Small molecules in pH 8 ethyl acetate extracts of control Escherichia coli BAP cultures in LB broth (positive-ion LC-MS)

Cultures of an engineered Escherichia coli BAP strain without the apratoxin genes were grown in LB broth at 30 °C for 24 hours. This strain is built for expressing polyketide synthases. The whole culture, cells and broth together, was adjusted to pH 8 and extracted with ethyl acetate, and the dried extract was analysed by reversed-phase LC-MS in positive ion mode.

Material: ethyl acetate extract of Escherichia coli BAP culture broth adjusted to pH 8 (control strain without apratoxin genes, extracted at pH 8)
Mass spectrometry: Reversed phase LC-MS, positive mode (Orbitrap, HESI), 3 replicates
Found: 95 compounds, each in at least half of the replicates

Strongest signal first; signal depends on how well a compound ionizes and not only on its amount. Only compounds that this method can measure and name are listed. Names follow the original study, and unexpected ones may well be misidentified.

1. Phenylalanine
2. Isoleucine
3. Valine or 5-Aminopentanoic acid or Norvaline
4. Thymine
5. Betaine
6. Pyroglutamic acid
7. Uracil
8. Methionine
9. 2-Aminophenol
10. Hypoxanthine
11. Adenine
12. Tyrosine
13. Choline
14. Methyl indole-3-acetate
15. Indole-3-acetic acid
16. 2-Aminoadipic acid or N-Methylglutamic acid
17. Histidine
18. Picolinic acid
19. Methionine sulfoxide
20. Tryptophan
21. Pantothenic acid
22. Dihydrouracil
23. Trigonelline
24. Phosphate
25. Anthranilic acid
26. Alanine or Sarcosine
27. Tyramine
28. Anthranilic acid or 4-Aminobenzoic acid
29. Guanine
30. N-Acetylneuraminic acid
31. Phenethylamine
32. 4-Guanidinobutanoic acid
33. N-alpha-Acetyllysine
34. N-Acetylputrescine
35. Imidazoleacetic acid
36. Homocystine
37. Pipecolic acid
38. Glutathione disulfide
39. Homocysteine thiolactone
40. Glutaric acid
41. Carnitine
42. 3-Hydroxy-3-methylglutaric acid
43. Cytidine
44. Homocysteine
45. Acetylcarnitine
46. GABA
47. Hexose
48. N-Acetylserine
49. CAR 4:0;OH
50. Threonine or Homoserine
51. CAR 3:0
52. 5'-Deoxyadenosine
53. Glutamic acid
54. Glutamine
55. 5-Methylcytosine
56. Kynurenine
57. Glycylleucine
58. Stachydrine
59. trans-Cinnamic acid
60. Leucyl-Proline
61. N-Acetylaspartic acid
62. Isocytosine
63. 3-Methyl-2-oxindole
64. Phosphocholine
65. Creatinine
66. Cytosine
67. Pentose
68. N-Acetylleucine
69. Arginine
70. Dimethylbenzimidazole
71. Dihydroxyquinoline
72. N-Acetylglutamic acid
73. Aspartic acid
74. 2-Phosphoglyceric acid
75. 3,5-Di-tert-butylbenzaldehyde
76. Hydroxyproline
77. Serotonin
78. Uridine
79. Asparagine
80. Pyridoxal
81. Glycine
82. Sulcatol
83. Kynurenic acid
84. 2,4-Dihydroxypteridine
85. Pentitol
86. Creatine
87. Hippuric acid
88. 6-Deoxyhexose
89. 1,2-Benzisothiazolin-3-one
90. Hexose disaccharide
91. 3'-CMP
92. AMP
93. 3-Ureidopropionic acid
94. UMP
95. LPE 18:1

The top of the list is dominated by the amino acids phenylalanine, isoleucine and valine, together with thymine, betaine and uracil. Much of this likely comes from the tryptone and yeast extract in LB as well as from the bacteria, because the extract covers the medium as well as the cells. Ethyl acetate extraction favours less polar compounds, so very polar metabolites are under-represented, and how well a compound extracts depends on the pH.